# Arginine/ornithine antiporter (arcD), Pseudomonas putida

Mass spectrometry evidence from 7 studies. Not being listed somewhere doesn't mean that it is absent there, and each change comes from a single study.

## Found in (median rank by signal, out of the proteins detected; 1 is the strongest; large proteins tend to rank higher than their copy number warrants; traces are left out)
  cultured cells | rank 1200 of 1900 (4 studies, 910 to 1300)

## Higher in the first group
  acetate vs glucose as carbon source, in Pseudomonas putida KT2440 wild-type strain cultures: 1.8-fold (n=3)
  glucose with acetate vs glucose alone, in Pseudomonas putida KT2440 wild-type strain cultures: 2.4-fold (n=3)
  evolved strain LSM1 vs parental strain JE3692, both in glucose minimal medium, in cells of engineered Pseudomonas putida KT2440 strains: 2.9-fold (n=4)
  48 h vs 8 h in deepwell plates, in Pseudomonas putida KT2440 engineered strain 2595: 2.1-fold (n=3)

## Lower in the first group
  gacA deletion vs parent strain, in engineered Pseudomonas putida KT2440 strain 2162 cells: quantified only in parent 2162 (n=4)
  L-malate added to D-alanine vs D-alanine alone, in engineered Pseudomonas putida KT2440 strain grown in M9 minimal medium: quantified only in alanine (n=3)
  isoprenol vs no isoprenol, in Pseudomonas putida KT2440 strain HGL0496 cultured in M9 glucose medium: 2.3-fold (n=3)
  isoprenol vs no isoprenol, in Pseudomonas putida KT2440 strain HGL0500 cultured in M9 glucose medium: quantified only in 0500 no isoprenol (n=3)
  isoprenol vs no isoprenol, in Pseudomonas putida KT2440 strain HGL0638 cultured in M9 glucose medium: quantified only in 0638 no isoprenol (n=3)
  isoprenol vs no isoprenol, in Pseudomonas putida KT2440 strain HGL0640 cultured in M9 glucose medium: 1.7-fold (n=3)